== Pseudomonas putida PP_2745, Universal stress protein family ==

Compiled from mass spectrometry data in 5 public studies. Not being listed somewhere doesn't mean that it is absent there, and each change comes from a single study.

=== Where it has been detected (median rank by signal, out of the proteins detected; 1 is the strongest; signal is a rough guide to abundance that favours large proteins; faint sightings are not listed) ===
cultured cells  #1300 of 3200 (2 studies, 840 to 1800)

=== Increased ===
engineered Pseudomonas putida KT2440 strain grown in M9 minimal medium; p-coumarate added to D-alanine and L-malate vs D-alanine and L-malate alone: 2.2x (n=3)
cells of engineered Pseudomonas putida KT2440 strains; evolved strain LSM1 vs parental strain JE3692, both in high sugar mixture medium: quantified only in Evolved sugar mix (n=4)
Pseudomonas putida KT2440 engineered strain 2595; 24 h vs 8 h in deepwell plates: 4.5x (n=3)
Pseudomonas putida KT2440 engineered strain 2595; 48 h vs 8 h in deepwell plates: 3.1x (n=3)
Pseudomonas putida KT2440 engineered strain 2595; 24 h vs 8 h in tubes: 6.3x (n=3)
Pseudomonas putida KT2440 engineered strain 2595; 48 h vs 8 h in tubes: 9.1x (n=3)

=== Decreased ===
Pseudomonas putida KT2440 cells; 0.5 uM PQQ vs DMSO, start-phase culture: 2.3x (n=4)
Pseudomonas putida KT2440 cells; 50 uM PQQ vs DMSO, start-phase culture: 3.8x (n=4)